== Coiled-coil domain containing 9B (CCDC9B) in Sus scrofa [F1SS33] ==

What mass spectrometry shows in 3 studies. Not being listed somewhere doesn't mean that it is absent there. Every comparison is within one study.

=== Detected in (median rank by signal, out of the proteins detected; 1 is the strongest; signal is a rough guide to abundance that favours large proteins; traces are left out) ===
heart left ventricle	#1300 of 3500 (1 study)
lung	#2300 of 4600 (1 study)

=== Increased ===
240 days vs 60 days of age — backfat of Ningxiang barrow pigs — 1.8-fold (n=3)